Signal recognition particle protein (ffh) in Bordetella pertussis

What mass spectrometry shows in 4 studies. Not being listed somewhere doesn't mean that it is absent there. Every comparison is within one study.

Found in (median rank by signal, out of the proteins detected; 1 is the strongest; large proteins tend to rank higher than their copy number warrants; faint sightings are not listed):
cultured cells [rank 390 of 1500 (4 studies, 320 to 630)]

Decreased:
hfq deletion vs wild type, both in iron-depleted medium, in Bordetella pertussis Tohama I cultured in Steiner-Scholte medium: 1.5× (n=4)
iron-depleted vs iron-replete medium, hfq mutant, in Bordetella pertussis Tohama I cultured in Steiner-Scholte medium: 2.8× (n=4)